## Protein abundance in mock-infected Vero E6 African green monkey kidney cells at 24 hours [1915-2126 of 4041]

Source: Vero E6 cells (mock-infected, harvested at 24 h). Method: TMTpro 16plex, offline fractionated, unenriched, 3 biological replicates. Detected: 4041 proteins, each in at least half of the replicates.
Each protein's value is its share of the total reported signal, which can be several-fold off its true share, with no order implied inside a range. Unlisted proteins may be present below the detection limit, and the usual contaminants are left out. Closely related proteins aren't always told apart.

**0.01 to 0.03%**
gene_name	protein
A0A0D9QUU0	Large ribosomal subunit protein uL30
A0A0D9QVJ1	Uncharacterized protein
A0A0D9QXT3	Fibronectin type-III domain-containing protein
A0A0D9S3H8	Heterogeneous nuclear ribonucleoprotein A/B
A0A0D9SA02	Large ribosomal subunit protein bL32m
A0A0D9SAB7	Ribosomal_L18_c domain-containing protein
A0A0D9SDP4	Large ribosomal subunit protein bL20m
AACS	Acetoacetyl-CoA synthetase
ACSF2	Acyl-CoA synthetase family member 2
ADD1	Adducin 1
AGPS	Alkylglycerone-phosphate synthase
AHCYL1	Adenosylhomocysteinase like 1
ANXA3	Annexin
AP1M1	AP-1 complex subunit mu-1
APEH	Acylaminoacyl-peptide hydrolase
ATP1B1	Sodium/potassium-transporting ATPase subunit beta
ATP6V1E1	ATPase H+ transporting V1 subunit E1
ATPAF1	ATP synthase mitochondrial F1 complex assembly factor 1
ATR	ATR serine/threonine kinase
ATXN10	Ataxin 10
B3GAT3	Galactosylgalactosylxylosylprotein 3-beta-glucuronosyltransferase
BAG2	BCL2 associated athanogene 2
BCL2L1	BCL2 like 1
BIN1	Bridging integrator 1
BOD1L1	Biorientation of chromosomes in cell division 1 like 1
BRAT1	BRCA1 associated ATM activator 1
C18orf25	Chromosome 18 open reading frame 25
CAMK1	Calcium/calmodulin dependent protein kinase I
CAND1	Cullin associated and neddylation dissociated 1
CAPNS1	Calpain small subunit 1
CARS2	Cysteinyl-tRNA synthetase 2, mitochondrial
CBL	E3 ubiquitin-protein ligase CBL
CC2D1B	Coiled-coil and C2 domain containing 1B
CCDC12	Coiled-coil domain containing 12
CD109	CD109 molecule
CD99L2	CD99 molecule like 2
CEP41	Centrosomal protein 41
CHMP4B	Charged multivesicular body protein 4B
CHP1	Calcineurin like EF-hand protein 1
CIAPIN1	Anamorsin
CLCN7	Chloride channel protein
CLMN	Calmin
CNN1	Calponin
COG1	Component of oligomeric golgi complex 1
CPNE1	Copine 1
CPSF3	Cleavage and polyadenylation specific factor 3
CRKL	CRK like proto-oncogene, adaptor protein
CTDP1	RNA polymerase II subunit A C-terminal domain phosphatase
CYC1	Cytochrome c1
DDX28	DEAD-box helicase 28
DDX47	DEAD-box helicase 47
DDX55	RNA helicase
DHRS11	Dehydrogenase/reductase 11
DHRS7	Dehydrogenase/reductase 7
DHX38	DEAH-box helicase 38
DMWD	DM1 locus, WD repeat containing
DNAJC19	DnaJ heat shock protein family (Hsp40) member C19
DNM1L	Dynamin 1 like
DNTTIP1	Deoxynucleotidyltransferase terminal interacting protein 1
DPP9	Dipeptidyl peptidase 9
DYNC1LI2	Dynein light intermediate chain
ECPAS	Ecm29 proteasome adaptor and scaffold
EEA1	Early endosome antigen 1
EEF1A2	Elongation factor 1-alpha
ELP3	Elongator complex protein 3
EPB41L2	Erythrocyte membrane protein band 4.1 like 2
ERGIC1	Endoplasmic reticulum-golgi intermediate compartment 1
ESD	S-formylglutathione hydrolase
ESYT2	Extended synaptotagmin 2
FAF1	Fas associated factor 1
FAM89A	Family with sequence similarity 89 member A
FDX1	Ferredoxin 1
FERMT2	Fermitin family member 2
FEZ2	Fasciculation and elongation protein zeta 2
GAA	Glucosidase alpha, acid
GGT7	Gamma-glutamyltransferase 7
GLRX3	Glutaredoxin 3
GLYR1	Glyoxylate reductase 1 homolog
GPNMB	Glycoprotein nmb
GTPBP1	GTP binding protein 1
HACL1	2-hydroxyacyl-CoA lyase 1
HAUS5	HAUS augmin like complex subunit 5
HDGF	Heparin binding growth factor
HIKESHI	Heat shock protein nuclear import factor hikeshi
HOMER1	Homer scaffold protein 1
HSD17B12	Hydroxysteroid 17-beta dehydrogenase 12
HTRA2	HtrA serine peptidase 2
INTS13	Integrator complex subunit 13
IQSEC1	IQ motif and Sec7 domain 1
ITGA1	Integrin subunit alpha 1
ITGA5	Integrin subunit alpha 5
ITGAV	Integrin subunit alpha V
ITGB2	Integrin beta
ITGB5	Integrin beta
JMY	Junction mediating and regulatory protein, p53 cofactor
KARS	Lysine--tRNA ligase
KATNB1	Katanin p80 WD40 repeat-containing subunit B1
KDSR	3-ketodihydrosphingosine reductase
LRRC47	Leucine rich repeat containing 47
LSM14B	LSM family member 14B
LSM6	LSM6 homolog, U6 small nuclear RNA and mRNA degradation associated
LTV1	LTV1 ribosome biogenesis factor
MALT1	MALT1 paracaspase
MBD2	Methyl-CpG binding domain protein 2
MCCC1	Methylcrotonoyl-CoA carboxylase 1
MCM3AP	Minichromosome maintenance complex component 3 associated protein
MEAF6	MYST/Esa1 associated factor 6
MED27	Mediator complex subunit 27
METTL1	tRNA (guanine-N(7)-)-methyltransferase
METTL3	Methyltransferase like 3
MIPEP	Mitochondrial intermediate peptidase
MRPS18A	Mitochondrial ribosomal protein S18A
MRPS25	Mitochondrial ribosomal protein S25
MRPS35	Mitochondrial ribosomal protein S35
MTA1	Metastasis associated 1
MTRES1	Mitochondrial transcription rescue factor 1
NAT16	N-acetyltransferase 16 (putative)
NCAPH	Condensin complex subunit 2
NDUFS1	NADH:ubiquinone oxidoreductase core subunit S1
NLRX1	NLR family member X1
NPNT	Nephronectin
NSFL1C	NSFL1 cofactor
NUBP2	Cytosolic Fe-S cluster assembly factor NUBP2
NUDT16	Nudix hydrolase 16
OGFOD2	2-oxoglutarate and iron dependent oxygenase domain containing 2
OGT	O-linked N-acetylglucosamine (GlcNAc) transferase
OPA3	Outer mitochondrial membrane lipid metabolism regulator OPA3
ORC3	Origin recognition complex subunit 3
PAFAH1B2	Platelet activating factor acetylhydrolase 1b catalytic subunit 2
PDZD8	PDZ domain containing 8
PELO	Protein pelota homolog
PELP1	Proline, glutamate and leucine rich protein 1
PHACTR4	Phosphatase and actin regulator
PHAX	Phosphorylated adaptor for RNA export
PHF3	PHD finger protein 3
POLA1	DNA polymerase
POLE3	DNA polymerase epsilon 3, accessory subunit
POLR2E	RNA polymerase II subunit E
PPCS	Phosphopantothenoylcysteine synthetase
PPP1R9B	Protein phosphatase 1 regulatory subunit 9B
PREB	Prolactin regulatory element binding
PRORP	Mitochondrial ribonuclease P catalytic subunit
PSMB10	Proteasome subunit beta
PSMD10	Proteasome 26S subunit, non-ATPase 10
PTER	Phosphotriesterase related
RAB11FIP5	RAB11 family interacting protein 5
RAB13	Ras-related protein Rab-13
RAB35	RAB35, member RAS oncogene family
RAB3GAP2	RAB3 GTPase activating non-catalytic protein subunit 2
RAB3IP	RAB3A interacting protein
RAB8A	RAB8A, member RAS oncogene family
RAPH1	Ras association (RalGDS/AF-6) and pleckstrin homology domains 1
RASA1	RAS p21 protein activator 1
RASA3	RAS p21 protein activator 3
RBM27	RNA-binding protein 27
RELN	Reelin
RFC1	Replication factor C subunit 1
RILPL1	Rab interacting lysosomal protein like 1
RNF34	Ring finger protein 34
RPS11	Ribosomal protein S11
RPS24	40S ribosomal protein S24
RSL24D1	Ribosomal L24 domain containing 1
SAMD4A	Sterile alpha motif domain containing 4A
SCARB2	Scavenger receptor class B member 2
SEC14L2	SEC14 like lipid binding 2
SEPTIN7	Septin 7
SERP1	Stress-associated endoplasmic reticulum protein
SF3B6	Splicing factor 3b subunit 6
SIPA1L3	Signal induced proliferation associated 1 like 3
SKP1	S-phase kinase associated protein 1
SLC30A1	Solute carrier family 30 member 1
SLC3A2	Solute carrier family 3 member 2
SMARCB1	SWI/SNF-related matrix-associated actin-dependent regulator of chromatin subfamily B member 1
SMG1	SMG1 nonsense mediated mRNA decay associated PI3K related kinase
SMTN	Smoothelin
SMUG1	Single-strand-selective monofunctional uracil-DNA glycosylase 1
SNAP29	Synaptosome associated protein 29
SNAPIN	SNARE-associated protein Snapin
SNRNP40	Small nuclear ribonucleoprotein U5 subunit 40
SORBS3	Sorbin and SH3 domain containing 3
SRSF7	Serine and arginine rich splicing factor 7
STBD1	Starch binding domain 1
STK10	Serine/threonine kinase 10
TARS2	Threonyl-tRNA synthetase 2, mitochondrial
TBC1D5	TBC1 domain family member 5
THEM6	Thioesterase superfamily member 6
TLN2	Talin 2
TMA16	Translation machinery associated 16 homolog
TNIK	TRAF2 and NCK interacting kinase
TNS1	Tensin 1
TRIM32	Tripartite motif containing 32
TRIM5	Tripartite motif-containing protein 5
TRMT5	tRNA (guanine(37)-N1)-methyltransferase
TUBGCP2	Gamma-tubulin complex component
UBA6	Ubiquitin like modifier activating enzyme 6
UBE2M	Ubiquitin conjugating enzyme E2 M
UBLCP1	Ubiquitin like domain containing CTD phosphatase 1
UCHL5	Ubiquitin carboxyl-terminal hydrolase
USO1	USO1 vesicle transport factor
UTP4	UTP4 small subunit processome component
VPS11	Vacuolar protein sorting-associated protein 11 homolog
VPS13A	Vacuolar protein sorting 13 homolog A
VPS16	Vacuolar protein sorting-associated protein 16 homolog
WDR4	tRNA (guanine-N(7)-)-methyltransferase non-catalytic subunit WDR4
WDR43	WD repeat domain 43
WDR55	WD repeat-containing protein 55
WDR7	WD repeat domain 7
YTHDC1	YTH domain containing 1
YTHDF3	YTH N6-methyladenosine RNA binding protein 3
ZC3H4	Zinc finger CCCH-type containing 4
ZC3HAV1	Poly [ADP-ribose] polymerase
ZSCAN18	Zinc finger and SCAN domain containing 18